ddx47 (Probable ATP-dependent RNA helicase DDX47), Danio rerio

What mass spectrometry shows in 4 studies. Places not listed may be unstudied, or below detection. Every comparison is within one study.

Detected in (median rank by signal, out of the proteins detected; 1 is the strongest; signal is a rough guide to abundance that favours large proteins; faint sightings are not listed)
* PAC2 cells | no. 2500 of 6400 (1 study)
* liver | no. 2900 of 5200 (1 study)
* larva | no. 4100 of 6000 (1 study)
* larval trunk | no. 4500 of 6800 (1 study)

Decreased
* day 14 (stationary phase) vs day 8 (exponential phase) [zebrafish PAC2 embryonic cell line cultured cells]: 1.5x (n=4)
* day 28 (late stationary phase) vs day 4 (early exponential phase) [zebrafish PAC2 embryonic cell line cultured cells]: 1.9x (n=3)
* day 18 (early stationary phase) vs day 7 (mid-exponential phase) [zebrafish PAC2 embryonic cell line cultured cells]: 1.8x (n=3)